## Homo sapiens PPP1R3D Protein phosphatase 1 regulatory subunit 3D [O95685]

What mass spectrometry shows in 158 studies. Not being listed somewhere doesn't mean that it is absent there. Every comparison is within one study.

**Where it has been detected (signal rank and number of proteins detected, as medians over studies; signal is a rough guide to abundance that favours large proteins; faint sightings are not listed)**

- MUTZ-3 cells	no. 540 of 4200 (1 study)
- mammary xenograft tumor (Homo sapiens with Mus musculus)	no. 1600 of 8100 (1 study)
- blood neutrophils	no. 1500 of 4000 (6 studies, 1200 to 2400)
- MFM223 and MDA-MB-231 cells	no. 2200 of 6900 (1 study)
- low-density neutrophils	no. 1600 of 3200 (1 study)
- sputum	no. 1400 of 2600 (1 study)
- CD8+ CAR-T cells	no. 2400 of 6400 (1 study)
- SCC13 cells	no. 2000 of 4400 (1 study)
- RCC4 cells	no. 2500 of 6300 (1 study)
- LP-1 cells	no. 2900 of 8100 (1 study)
- PANC-1 cells	no. 3000 of 7800 (1 study)
- cardiac organoids	no. 2700 of 6600 (1 study)
- neutrophils	no. 1900 of 3200 (3 studies, 1700 to 2200)
- MCF7-TR cells	no. 1900 of 3100 (1 study)
- BT-20 cells	no. 3100 of 8100 (1 study)
- platelets	no. 2200 of 3800 (2 studies, 2100 to 2200)
- HMy2.C1R cells	no. 3100 of 7700 (1 study)
- T47D cells	no. 2800 of 5600 (3 studies, 2600 to 3900)
- sperm	no. 3100 of 6800 (2 studies, 1900 to 4200)
- BT-474 cells	no. 2800 of 5600 (3 studies, 2600 to 5500)
- OPM-2 cells	no. 3400 of 8100 (1 study)
- epidermis of skin equivalent	no. 2300 of 3700 (1 study)
- SK-BR-3 cells	no. 2900 of 5700 (2 studies, 2600 to 3200)
- prostate cancer organoids	no. 3200 of 7100 (1 study)
- skin organoid epidermis	no. 3300 of 7100 (1 study)
- MCF-7 cells	no. 3100 of 6400 (17 studies, middle half 2600 to 3800)
- SK-MEL-28 cells	no. 4200 of 11000 (1 study)
- 2-cell embryo	no. 3200 of 6100 (1 study)
- NCI-H929 cells	no. 3800 of 8500 (1 study)
- melanoma cells	no. 3600 of 7400 (1 study)
- K029A cells	no. 3500 of 6600 (1 study)
- BT-549 cells	no. 3000 of 4800 (1 study)
- soleus muscle	no. 3300 of 5800 (1 study)
- head and neck squamous cell carcinoma tumor	no. 4200 of 9200 (1 study)
- MCF7 and T47D cells	no. 3800 of 7400 (1 study)
- midbrain organoids	no. 3500 of 6300 (1 study)
- articular chondrocytes	no. 3800 of 7200 (1 study)
- HT-29 cells	no. 4400 of 9400 (2 studies, 3900 to 4900)
- NCI-H660 cells	no. 4400 of 9500 (1 study)
- HFFF-TERT fibroblasts (Homo sapiens with Human betaherpesvirus 5)	no. 3600 of 6200 (1 study)
- placenta barrier model	no. 3900 of 7000 (1 study)
- esophagus	no. 3600 of 6000 (1 study)
- Hs 578T cells	no. 3500 of 5500 (1 study)
- AML cells	no. 3900 of 6600 (1 study)
- JJN-3 cells	no. 4400 of 8400 (1 study)
- MV4-11 cells	no. 4400 of 8400 (2 studies, 4000 to 4700)
- Caco-2 cells	no. 4100 of 7400 (1 study)
- Caco-2 cells (Homo sapiens with Severe acute respiratory syndrome coronavirus 2)	no. 4200 of 7400 (1 study)
- organotypic epidermis	no. 4000 of 6700 (1 study)
- Ramos cells	no. 4000 of 6800 (1 study)
- Calu-3 cells (Homo sapiens with Severe acute respiratory syndrome coronavirus 2)	no. 4200 of 7500 (2 studies, 3900 to 4600)
- prostate cancer cells	no. 4800 of 9600 (1 study)
- jejunal mucosa	no. 3900 of 6400 (1 study)
- iPSC-derived neurons	no. 4300 of 7500 (2 studies, 4100 to 4400)
- PSN1 cells	no. 4700 of 8900 (1 study)
- HaCaT cells	no. 4800 of 9000 (2 studies, 4600 to 4900)
- K562 cells	no. 4500 of 7900 (2 studies, 4100 to 4900)
- Calu-3 cells	no. 4400 of 7400 (2 studies, 4300 to 4400)
- iPSC-derived dopaminergic neurons	no. 4800 of 8800 (1 study)
- choroid plexus organoids	no. 4100 of 6300 (1 study)
- MDA-MB-231-LM2 cells	no. 3900 of 5600 (1 study)
- MDA-MB-468 cells	no. 4700 of 8200 (2 studies, 3400 to 6100)
- NCI-H2030 cells	no. 4100 of 6200 (1 study)
- leukemic stem/progenitor cells	no. 4600 of 7800 (1 study)
- MRC-5 cells (Homo sapiens with Simian adenovirus Y25 with Severe acute respiratory syndrome coronavirus 2)	no. 4000 of 5900 (1 study)
- LNCaP cells	no. 4300 of 6700 (3 studies, 3900 to 4600)
- SW1990 cells	no. 4400 of 7000 (1 study)
- T-REx-293 cells	no. 5000 of 8900 (1 study)
- SK-MEL-2 cells	no. 4800 of 8000 (1 study)
- A549 cells	no. 4900 of 8400 (2 studies, 4500 to 5300)
- MRC-5 cells	no. 4100 of 5900 (1 study)
- HEK293 cells	no. 4800 of 8000 (6 studies, 2800 to 6300)
- peripheral blood mononuclear cells	no. 4400 of 6600 (1 study)
- umbilical vein endothelial cells	no. 4300 of 6500 (1 study)
- lung	no. 5300 of 9800 (2 studies, 4500 to 6200)
- fibroblasts (Homo sapiens with human cytomegalovirus)	no. 4400 of 6600 (1 study)
- skin fibroblasts	no. 4700 of 7300 (2 studies, 3200 to 6100)
- fibroblasts	no. 4700 of 7300 (1 study)
- cerebral organoids	no. 4300 of 6100 (1 study)
- mobilized peripheral blood CD34+ cells	no. 5000 of 8300 (1 study)
- fibroblasts (Homo sapiens with Murine respirovirus)	no. 4700 of 7300 (1 study)
- intestinal organoid monolayers (Homo sapiens with microbial community)	no. 4400 of 6300 (1 study)
- MEL202 R625G-DEG cells	no. 5000 of 7900 (1 study)
- MDA-MB-231 cells	no. 5400 of 9300 (5 studies, 3400 to 6400)
- iPSC-derived retinal pigment epithelium	no. 4900 of 7600 (1 study)
- CD34+ hematopoietic stem/progenitor cells	no. 4700 of 7000 (1 study)
- endothelial colony forming cells	no. 5200 of 8300 (1 study)
- A375 cells	no. 5200 of 8100 (3 studies, 4800 to 6100)
- LS1034 cells	no. 5200 of 7900 (1 study)
- MCF10A cells	no. 5000 of 7500 (2 studies, 3700 to 6400)
- kidney tubular epithelial cells	no. 5600 of 9200 (1 study)
- 1321N1 cells	no. 6100 of 11000 (1 study)
- LS180 cells	no. 6100 of 11000 (1 study)
- MD55A3 cells	no. 5200 of 7700 (1 study)
- NCI-H1975 cells	no. 5300 of 7900 (1 study)
- HEK293T cells	no. 5700 of 9200 (2 studies, 5700 to 5800)
- cultured cancer cells	no. 5600 of 8300 (1 study)
- KYSE-270 cells	no. 5500 of 8300 (1 study)
- TT cells	no. 5500 of 8100 (1 study)
- DLD-1 cells	no. 6000 of 9300 (2 studies, 5900 to 6000)
- embryoid bodies	no. 6000 of 8900 (1 study)
- HepG2 cells	no. 5900 of 8900 (2 studies, 5600 to 6300)
- lentoid bodies	no. 6000 of 8700 (1 study)
- SNU-C5 cells (Homo sapiens with Escherichia coli)	no. 6200 of 9100 (1 study)
- PC-3 cells	no. 6200 of 9000 (1 study)
- SH-SY5Y cells	no. 6400 of 9400 (3 studies, 5600 to 6400)

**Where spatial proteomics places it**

- cytosol, including cytoskeleton	HCC827 cells
- cytosol	SGBS preadipocytes
- endoplasmic reticulum/sarcoplasmic reticulum	iPSC-CMs

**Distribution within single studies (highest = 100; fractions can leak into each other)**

- HCC1419 cells 100, MCF7 cells 70, BT-20 cells 63, T47D cells 56, down to CAL-51 cells 39
- SUM185PE cells 100, MDA-MB-453 cells 60, HCC1599 cells 39, HCC2157 cells 33, down to MDA-MB-231 cells 24
- SK-MEL-1 cells 100, SK-MEL-3 cells 82, G-361 cells 66, SH-4 cells 63, down to RPMI-7951 cells 29
- CAL-33 cells 100, SK-N-AS cells 19, HEK293T cells 12, Jurkat cells 5
- MCF7 cells 100, NCI-H2030 cells 42, SK-MEL-2 cells 32, NCI-H1975 cells 23, down to Jurkat cells 7

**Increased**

- gefitinib (48 h) vs untreated, both with BCL6 siRNA — human A431 epidermoid carcinoma cells — 1.3-fold (n=3)
- SARS-CoV-2 infection (24 h) vs mock — human Calu-3 cells — 1.5-fold (n=3)
- embryoid body differentiation vs undifferentiated stem cells — embryoid bodies differentiated from human HS980 embryonic stem cells vs human HS980 embryonic stem cells — 2.2-fold (n=3)
- 14 days on 2D polystyrene vs day 0 — CD34-positive hematopoietic stem cells from mobilized peripheral blood of healthy donors, expanded in vitro — 2.1-fold (n=4)
- 14 days on 3D PDMS scaffolds vs day 0 — CD34-positive hematopoietic stem cells from mobilized peripheral blood of healthy donors, expanded in vitro — 2-fold (n=4)
- Ngn2-induced neurons (18 days) vs hiPSCs — human hiPSC-derived Ngn2-induced neurons vs human hiPSCs — 15-fold (n=2)
- day 1 vs day 0 of neuronal differentiation — H9 human embryonic stem cells differentiating into induced neurons by NGN2 induction — 1.4-fold (n=2)
- day 2 vs day 0 of neuronal differentiation — H9 human embryonic stem cells differentiating into induced neurons by NGN2 induction — 1.9-fold (n=2)
- day 4 vs day 0 of neuronal differentiation — H9 human embryonic stem cells differentiating into induced neurons by NGN2 induction — 2.1-fold (n=2)
- day 6 vs day 0 of neuronal differentiation — H9 human embryonic stem cells differentiating into induced neurons by NGN2 induction — 2.2-fold (n=2); this study has 3 more such comparisons
- day 17 of differentiation vs day 0 — human induced pluripotent stem cells differentiated into keratinocytes in culture — 3.9-fold (n=5)
- day 4 of differentiation vs day 0 iPSCs — human Ff-I01 iPSCs differentiated into hepatocyte-like cells in 2D culture — 2.5-fold (n=2)
- day 7 of differentiation vs day 0 iPSCs — human Ff-I01 iPSCs differentiated into hepatocyte-like cells in 2D culture — 2-fold (n=3)
- day 9 of differentiation vs day 0 iPSCs — human Ff-I01 iPSCs differentiated into hepatocyte-like cells in 2D culture — 1.9-fold (n=3)
- STARD7 shRNA knockdown vs control shRNA — human MCF7 breast cancer cells — 1.8-fold (n=3)
- long-term estrogen-deprived (LTED) vs parental, both serum-starved and unstimulated — human MCF7 breast cancer cells — 2.5-fold (n=3)
- long-term estrogen-deprived (LTED) cells in their own estrogen-free medium vs parental cells in normal medium — human MCF7 breast cancer cells — 2.5-fold (n=3)
- long-term estrogen deprivation vs parental regular medium — human MCF7 breast cancer cells — 2.8-fold (n=3)
- CD44 siRNA knockdown vs control — human MDA-MB-231 breast cancer cells — 1.3-fold (n=3)
- palbociclib (7 days) vs DMSO, in serum-containing medium — human MDA-MB-231 breast cancer cells — 1.4-fold (n=2)
- M1 polarization (LPS + IFN-gamma) vs M2 polarization (IL-4 + IL-13) — in vitro polarized macrophages derived from blood monocytes of healthy donors — 2-fold (n=3)
- ONECUT2 induction with doxycycline vs uninduced — human NCI-H510 small cell lung cancer cells with doxycycline-inducible ONECUT2 — quantified only in ONECUT2 induced (n=4)
- rosiglitazone vs DMSO (4 days) — in vitro differentiated human SGBS adipocytes — 1.5-fold (n=4)
- 10 µM TBBPA vs DMSO (4 days) — in vitro differentiated human SGBS adipocytes — 2.2-fold (n=4)
- 10 µM TCBPA vs DMSO (4 days) — in vitro differentiated human SGBS adipocytes — 2.3-fold (n=4)
- 10 µM TBBPA vs DMSO (8 days) — in vitro differentiated human SGBS adipocytes — 1.5-fold (n=4)
- 10 µM TCBPA vs DMSO (8 days) — in vitro differentiated human SGBS adipocytes — 2.1-fold (n=4)
- Semliki Forest virus infection vs mock — human THP-1 cells — 1.6-fold (n=4)
- 2% DMSO vs N2B27 medium without DMSO — human naive pluripotent stem cells differentiated in 2D culture toward trophectoderm — 1.8-fold

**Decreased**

- 22Rv1 prostate cancer cells vs benign RWPE-1 cells, both in MEM — human 22Rv1 prostate cancer cells vs human RWPE-1 benign prostate epithelial cells — 3.3-fold (n=3)
- SARS-CoV-2 infection vs mock, both vehicle-treated — primary normal human bronchial epithelial cells (NHBE) grown in culture — 3.3-fold (n=6)
- E326K GCase overexpression vs empty vector — human Flp-In T-REx HEK293 cells inducibly expressing V5-FLAG-tagged GCase or empty vector — 1.5-fold (n=2)
- HCMV infection (72 h) vs mock, in wild-type cells — human HFF-1 foreskin fibroblasts — 1.6-fold (n=4)
- HCMV infection (72 h) vs mock, in ZAP knockout cells — human HFF-1 foreskin fibroblasts — 1.8-fold (n=4)
- iPSC 201B7 vs parental dermal fibroblasts — human induced pluripotent stem cells 201B7 vs human dermal fibroblasts HDF1388 in culture — 4.9-fold (n=3)
- chronic BRAF-inhibitor resistant vs parental, both DMSO-treated — human K029A melanoma cells — 1.6-fold (n=3)
- LNCaP prostate cancer cells vs benign RWPE-1 cells, both in MEM — human LNCaP prostate cancer cells vs human RWPE-1 benign prostate epithelial cells — 1.7-fold (n=3)
- human plasma-like medium vs conventional DMEM, both in 2D culture — human MCF-7 breast cancer cells — 1.6-fold (n=4)
- day 59 duct-like organoids vs day 13 pancreatic progenitors — pancreatic cells differentiated in vitro from human embryonic stem cell line HUES8 — 1.3-fold (n=3)
- PC3 prostate cancer cells vs benign RWPE-1 cells, both in MEM — human PC3 prostate cancer cells vs human RWPE-1 benign prostate epithelial cells — 1.9-fold (n=3)
- lapatinib plus human serum vs lapatinib alone — human SK-BR-3 breast cancer cells — 1.6-fold (n=2)
- TBXT-inhibiting DARPin D4 vs control DARPin E3_5, both with non-targeting sgRNA — human UM-Chor1 chordoma cells expressing Cas9 — 2.3-fold (n=3)
- TBXT-inhibiting DARPin D4 vs control DARPin E3_5, both with IGFBP3 knockout — human UM-Chor1 chordoma cells expressing Cas9 — 2.1-fold (n=3)

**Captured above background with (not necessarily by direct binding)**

- PP1alpha pull-down vs GFP alone — Strep-Tactin pull-downs from human HEK293 Flp-In T-REx cells stably expressing Strep-HA tagged bait proteins — quantified only in PP1alpha bait (n=3)
- PPP1CA-FLAG pull-down (non-targeting siRNA) vs empty FLAG vector — anti-FLAG pull-downs from human HEK293T cells — quantified only in PPP1CA siCTRL (n=3)
- PPP1CA-FLAG pull-down (URI1 siRNA) vs empty FLAG vector — anti-FLAG pull-downs from human HEK293T cells — quantified only in PPP1CA siURI1 (n=3)
- StcE E447D pull-down vs unenriched lysate — StcE E447D mucin pull-downs from human SK-BR-3 breast cancer cell lysate vs human SK-BR-3 breast cancer cell lysate — 47-fold (n=3)

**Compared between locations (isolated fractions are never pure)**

- nucleus vs cytosol, resting cells — Homo sapiens CD4+ T cells — 3.5-fold lower (n=3)
- membrane/organelle fraction vs cytosol, resting cells — Homo sapiens CD4+ T cells — 2.3-fold lower (n=3)

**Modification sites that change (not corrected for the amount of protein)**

- S133 phosphorylation (O95685): 10% serum (10 min) vs untreated — human cardiac myocytes (HCM) in culture — 3.9-fold lower (n=4)
- S133 phosphorylation (O95685): 10% serum (10 min) vs untreated — human ML-1 cells — 2.3-fold lower (n=4)
- S23 phosphorylation (O95685): 10% serum (10 min) vs untreated — human DLD-1 cells — 71-fold higher (n=4)
- S23 phosphorylation (O95685): 10% serum (10 min) vs untreated — human HaCaT cells — 140-fold higher (n=4)
- S23 phosphorylation (O95685): 10% serum (10 min) vs untreated — human ML-1 cells — 36-fold higher (n=4)
- S25 phosphorylation (O95685): 10% serum (10 min) vs untreated — human BT-474 cells — 1.9-fold lower (n=4)
- S28 phosphorylation (O95685): overnight delay vs direct processing, both snap-frozen — mononuclear cells from acute myeloid leukemia patient blood, snap-frozen — 2.8-fold higher (n=2)
- S46 phosphorylation (O95685): hypoxia and glucose deprivation vs normoxia and glucose-replete — human 5637 bladder cancer cells — 2.9-fold lower (n=3)
- S46 phosphorylation (O95685): SCF (30 min) vs untreated — human skin-derived mast cells cultured from skin — 1.8-fold higher (n=3)
- S46 phosphorylation (O95685): SCF (30 min) vs untreated — human skin-derived mast cells cultured from foreskin tissue — 1.8-fold higher (n=3)
- S74 phosphorylation (O95685): CT45 siRNA vs control siRNA, carboplatin — human 59M ovarian cancer cells — 1.7-fold higher (n=4)
- S74 phosphorylation (O95685): cisplatin for 24 h vs untreated, V5 control cells — human OVCAR5 ovarian cancer cells — 2.4-fold higher (n=4)
- S74 phosphorylation (O95685): SCF (8 min) vs untreated — human skin-derived mast cells cultured from skin — 1.7-fold lower (n=3)
- S74 phosphorylation (O95685): SCF (30 min) vs untreated — human skin-derived mast cells cultured from skin — 2.1-fold lower (n=3)
- S74 phosphorylation (O95685): SCF (8 min) vs untreated — human skin-derived mast cells cultured from foreskin tissue — 1.7-fold lower (n=3)
- S74 phosphorylation (O95685): SCF (30 min) vs untreated — human skin-derived mast cells cultured from foreskin tissue — 2.1-fold lower (n=3)
- S74 and/or S78 phosphorylation (O95685): activation for 18 h vs unstimulated — human Jurkat T cells — 1.8-fold lower (n=3)
- S74 and/or S78 phosphorylation (O95685): hypoxia and glucose deprivation vs normoxia and glucose-replete — human T24 bladder cancer cells — 2-fold lower (n=3)
- S77 phosphorylation (O95685): CT45 siRNA vs control siRNA, carboplatin — human 59M ovarian cancer cells — 1.8-fold higher (n=4)
- S78 phosphorylation (O95685): cisplatin for 24 h vs untreated, V5 control cells — human OVCAR5 ovarian cancer cells — 2.1-fold higher (n=4)
- S78 phosphorylation (O95685): okadaic acid vs untreated — human retinal pigment epithelial cells — 1.4-fold lower (n=3)
- S78 phosphorylation (O95685): SCF (8 min) vs untreated — human skin-derived mast cells cultured from skin — 4.1-fold lower (n=3)
- S78 phosphorylation (O95685): SCF (8 min) vs untreated — human skin-derived mast cells cultured from foreskin tissue — 4.1-fold lower (n=3)
- S78 phosphorylation (O95685): LB-100 (4 µM, 12 h) vs untreated — human SW-480 colorectal adenocarcinoma cells — 1.6-fold higher (n=4)
- S78 phosphorylation (O95685): MRTX1257 (24 h) vs DMSO — human SW837 colorectal cancer cells — 1.4-fold higher (n=4)
- T54 phosphorylation (O95685): 10% serum (10 min) vs untreated — human ML-1 cells — 37-fold higher (n=4)